## Transcription factor Sp1 (Sp1), Mus musculus

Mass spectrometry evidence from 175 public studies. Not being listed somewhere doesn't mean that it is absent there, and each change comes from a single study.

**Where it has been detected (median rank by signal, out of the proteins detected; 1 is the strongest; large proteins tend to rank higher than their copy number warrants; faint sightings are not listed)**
- ML-1 cells: rank 1000 of 7000 (1 study)
- marginal zone B cells: rank 1200 of 4900 (1 study)
- splenic marginal zone B cells: rank 1200 of 4900 (1 study)
- induced regulatory T cells: rank 1300 of 3800 (1 study)
- B cells: rank 1900 of 6800 (2 studies, 1700 to 2100)
- MH22a cells: rank 1900 of 6300 (1 study)
- preMegE bone marrow progenitors: rank 1600 of 4200 (1 study)
- immortalized bone marrow-derived macrophages: rank 1800 of 5100 (1 study)
- blood progenitor cells: rank 2300 of 8300 (1 study)
- liver sinusoidal endothelial cells: rank 2100 of 6500 (1 study)
- preCFU-E bone marrow progenitors: rank 1700 of 4400 (1 study)
- T cells: rank 2200 of 6100 (3 studies, 1500 to 2500)
- bone marrow pro/pre-B cells: rank 1800 of 4200 (1 study)
- hematopoietic progenitor cells: rank 2300 of 6600 (1 study)
- CD4+ T cells: rank 2400 of 7100 (7 studies, 1500 to 3600)
- spermatogonia: rank 2000 of 4600 (1 study)
- mammary tumor cells: rank 1500 of 2700 (1 study)
- pancreatic cancer cells: rank 2500 of 7100 (1 study)
- natural killer cells: rank 2000 of 4600 (1 study)
- lineage-negative bone marrow cells: rank 1900 of 4000 (1 study)
- synovial fluid cells: rank 1700 of 3100 (1 study)
- blood basophils: rank 1900 of 3700 (1 study)
- colon epithelium (Mus musculus with Citrobacter rodentium): rank 2500 of 6300 (1 study)
- GT1-7 cells: rank 2000 of 4200 (1 study)
- Hepa 1-6 cells: rank 2400 of 6100 (2 studies, 1400 to 3500)
- blastocyst: rank 2000 of 4200 (1 study)
- Pfa1 cells: rank 2000 of 4100 (1 study)
- mIMCD-3 cells: rank 2200 of 4700 (1 study)
- peritoneal macrophages: rank 2600 of 6800 (1 study)
- MutuDC cells: rank 2600 of 6400 (1 study)
- pancreatic epithelial cells: rank 2400 of 5400 (1 study)
- IMG microglial cells: rank 2900 of 7700 (2 studies, 2700 to 3100)
- peritoneal exudate cells: rank 2300 of 4700 (1 study)
- bone marrow monocytes: rank 2100 of 4100 (1 study)
- glomerular endothelial cells: rank 2100 of 4000 (1 study)
- B16-F10 cells: rank 2900 of 7400 (1 study)
- spinal cord stem cell cultures: rank 3000 of 7700 (1 study)
- CGR8 cells: rank 2700 of 6000 (1 study)
- bone marrow inflammatory monocytes: rank 2900 of 6700 (1 study)
- LLC cells: rank 2700 of 5500 (1 study)
- pancreatic cancer organoids: rank 2600 of 5100 (1 study)
- blood myeloid cells: rank 2800 of 6000 (1 study)
- lung tumor: rank 2400 of 4400 (1 study)
- naive CD8+ T cells: rank 2500 of 4700 (2 studies, 2500 to 2600)
- AML cells: rank 2800 of 5600 (1 study)
- cytotoxic T cells: rank 3000 of 6600 (5 studies, 930 to 3400)
- spleen B cells: rank 2900 of 5900 (2 studies, 2500 to 3200)
- Th17 cells: rank 2100 of 3100 (1 study)
- cultured microglia: rank 3300 of 7000 (1 study)
- CD8+ T cells: rank 3200 of 6800 (11 studies, middle half 2200 to 3900)
- NIH-3T3 cells: rank 3200 of 6200 (2 studies, 2600 to 3700)
- embryonic stem cells: rank 2900 of 5200 (17 studies, middle half 2400 to 3400)
- intestinal organoids: rank 2700 of 4600 (1 study)
- intestine: rank 3100 of 6000 (2 studies, 2100 to 4200)
- thymus: rank 3100 of 5800 (2 studies, 2400 to 3700)
- Paneth cells (Mus musculus with Salmonella enterica): rank 2800 of 4600 (1 study)
- bone marrow neutrophils: rank 2600 of 3800 (2 studies, 2400 to 2900)
- Ba/F3 cells: rank 3300 of 5700 (1 study)
- spleen: rank 3600 of 6800 (6 studies, 2600 to 5600)
- skin fibroblasts: rank 3200 of 5400 (1 study)
- embryonic fibroblasts: rank 3700 of 6800 (13 studies, middle half 3000 to 4500)
- liver: rank 3600 of 6400 (7 studies, 1500 to 5800)
- glomerulus: rank 3800 of 7400 (2 studies, 2300 to 5400)
- Paneth cells: rank 3000 of 4600 (1 study)
- thoracic aorta: rank 4000 of 7900 (1 study)
- gastruloids: rank 3200 of 5000 (1 study)
- ovary: rank 4000 of 7900 (1 study)
- gastric epithelial cells: rank 3000 of 4400 (1 study)
- head: rank 3400 of 5800 (1 study)
- embryo: rank 3400 of 5700 (1 study)
- brain endothelial cells: rank 3400 of 5500 (1 study)
- activated B cells: rank 4100 of 7800 (2 studies, 3600 to 4500)
- lymph node T cells: rank 3900 of 7000 (1 study)
- BMA3.1A7 cells: rank 3500 of 5500 (1 study)
- NSC-34 cells: rank 3700 of 6300 (1 study)
- embryonic cerebral cortex: rank 3400 of 5300 (1 study)
- kidney glomerulus: rank 4400 of 8800 (1 study)
- fibroblasts: rank 3800 of 6400 (2 studies, 2400 to 5200)
- microglia: rank 4000 of 7000 (3 studies, 1300 to 4800)
- posterior presomitic mesoderm: rank 4100 of 7400 (1 study)
- kidney: rank 4300 of 7900 (3 studies, 4000 to 5500)
- BV-2 cells: rank 3800 of 6200 (3 studies, 3600 to 3900)
- bone marrow-derived macrophages: rank 4300 of 7800 (3 studies, 4000 to 4900)
- activated splenocytes: rank 3500 of 5000 (1 study)
- lung fibroblasts: rank 4200 of 7100 (1 study)
- colon epithelial cells: rank 4100 of 6800 (3 studies, 3100 to 4200)
- somites: rank 4300 of 7500 (1 study)
- anterior presomitic mesoderm: rank 4400 of 7500 (1 study)
- colon: rank 5000 of 9400 (2 studies, 4400 to 5600)
- bEnd.3 cells: rank 3900 of 5600 (1 study)
- small cell lung cancer cells: rank 3900 of 5700 (1 study)
- podocytes: rank 4500 of 7400 (1 study)
- E0771 cells: rank 4000 of 6000 (1 study)
- splenic red pulp macrophages: rank 4200 of 6400 (1 study)
- ileum: rank 4100 of 6100 (1 study)
- distal colon: rank 4100 of 6000 (1 study)
- hepatoma cells: rank 5000 of 8600 (1 study)
- tenocytes: rank 4200 of 6200 (1 study)
- muscle stem cells: rank 4400 of 6900 (1 study)
- femur: rank 4200 of 6200 (1 study)
- proximal colon: rank 4200 of 5900 (1 study)
- pelvis: rank 4300 of 6100 (1 study)
- Th2 cells: rank 4600 of 7100 (1 study)
- spermatocytes: rank 4600 of 7000 (1 study)
- pluripotent stem cells: rank 4800 of 7000 (1 study)
- intestinal epithelial cells: rank 5100 of 7300 (1 study)

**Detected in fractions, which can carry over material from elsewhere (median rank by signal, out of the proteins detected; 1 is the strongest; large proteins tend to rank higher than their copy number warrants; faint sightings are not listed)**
- embryonic stem cells, nucleus: rank 760 of 6700 (1 study)
- embryonic stem cells, nuclear extract: rank 770 of 3800 (1 study)
- embryonic stem cells, chromatin: rank 1200 of 4900 (2 studies, 450 to 2000)
- early differentiated embryonic stem cells, chromatin: rank 1300 of 4200 (1 study)

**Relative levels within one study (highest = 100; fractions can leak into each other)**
- glomerular endothelial cells 100, mesangial cells 54, podocytes 41
- microglia 100, cultured microglia 15, BV-2 cells 14
- fractions of neural stem cells: nucleus 100, whole 28, cytosol 16

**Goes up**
- blastocysts from C57BL/6J female x PWK/PhJ male mice, cultured in vitro from 8-cell embryos vs full-grown oocytes of C57BL/6J female mice | blastocyst vs full-grown oocyte | quantified only in Blastocyst (n=2)
- mouse cytotoxic T lymphocytes (CD8+ effector T cells) expanded in culture | anti-CD3 restimulation (4.5 h) vs IL-2 maintained unstimulated, both untreated | 2.4-fold (n=4)
- primary hepatocytes isolated from mouse liver, cultured | Lrrc58 siRNA A vs scramble siRNA | 1.5-fold (n=5)
- intestinal epithelial cells isolated from the colon of mice | wild-type Citrobacter rodentium infection vs uninfected | 1.5-fold (n=2)

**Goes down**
- mouse embryonic stem cell-derived gastruloids | 96 h vs 0 h | 1.6-fold (n=3)
- mini-gut organoids grown from mouse Lgr5+ intestinal stem cells in Matrigel | differentiated enterocyte-like state (Wnt inhibition with IWP-2) vs crypt-like state (Wnt stimulation with CHIR99021) | 1.6-fold (n=3)
- mini-gut organoids grown in Matrigel from mouse Lgr5+ intestinal stem cells | differentiated (Wnt inhibition, IWP-2) vs crypt-like (Wnt stimulation, CHIR99021) | 1.5-fold (n=3)
- kidney of C57BL/6J mice | 4 weeks vs 1 week of age | 1.6-fold (n=10)
- primary hepatocytes isolated from liver of adult male C57BL/6NTac mice and 2D-cultured vs liver of adult male C57BL/6NTac mice | 24 h 2D culture of primary hepatocytes vs whole liver | 11-fold (n=8)
- back skin of adult mice | imiquimod with vehicle gel vs vehicle gel only | 1.6-fold (n=6)

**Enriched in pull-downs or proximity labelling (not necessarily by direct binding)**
- affinity pull-downs from cultured mouse cells | TUBA4A pull-down vs GFP alone | 2.6-fold (n=8)
- anti-FLAG pull-downs from Atg7 knockout mouse embryonic fibroblasts | ATG7(2) pull-down vs empty vector pull-down | 3.3-fold (n=3)
- immunoprecipitates from liver nuclear extracts of mice | anti-PER2 immunoprecipitation vs IgG control, wild-type extract | quantified only in PER2 IP wild-type (n=2)

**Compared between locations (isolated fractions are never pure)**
- Mus musculus | mesangial cells vs endothelial cells | 1.7-fold lower (n=5)
- mouse neural stem cells | nucleus vs whole cell input | 3.6-fold higher (n=4)
- mouse neural stem cells | nucleus vs cytosol | 6.3-fold higher (n=4)
- Mus musculus | podocytes vs endothelial cells | 2.3-fold lower (n=5)

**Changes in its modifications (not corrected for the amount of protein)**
- S2 phosphorylation (O89090): mouse 3T3-L1 adipocytes differentiated in culture | chronic insulin vs untreated, both insulin-stimulated | 1.9-fold higher (n=4)
- S2 phosphorylation (O89090): mouse Ba/F3 pro-B cells expressing JAK2 | EPO vs untreated, wild-type JAK2 | 1.6-fold higher (n=4)
- S2 phosphorylation (O89090): mouse embryonic stem cells (E14TG2a) differentiated towards epiblast-like cells | 72 h of epiblast-like cell induction vs untreated | 1.8-fold lower (n=4)